**RNA15 (mRNA 3'-end-processing protein RNA15) in Saccharomyces cerevisiae [P25299]**

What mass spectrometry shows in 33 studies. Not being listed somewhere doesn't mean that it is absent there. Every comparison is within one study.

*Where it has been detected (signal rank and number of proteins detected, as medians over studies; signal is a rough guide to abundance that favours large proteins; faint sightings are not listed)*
cultured cells: #1900 of 3800 (30 studies, middle half 1300 to 2300)
colonies: #1600 of 2500 (1 study)

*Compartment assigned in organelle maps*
nucleus: yeast cells

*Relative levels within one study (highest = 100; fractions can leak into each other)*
fractions of cultured cells: 30 kDa filter retentate 100, 50 kDa filter retentate 63, 100 kDa filter retentate 32

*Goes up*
soluble fraction of Saccharomyces cerevisiae cultures | 46 °C for 10 min vs 25 °C | 2.2-fold (n=3)